## Cer 30:1;O2

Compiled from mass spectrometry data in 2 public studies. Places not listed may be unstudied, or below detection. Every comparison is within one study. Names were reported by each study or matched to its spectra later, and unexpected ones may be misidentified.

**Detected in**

- frontal cortex (Homo sapiens): 1 study
- optic tectum (Xenopus laevis): 1 study

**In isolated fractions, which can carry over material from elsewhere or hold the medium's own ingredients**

- frontal cortex, extracellular vesicles (Homo sapiens): 1 study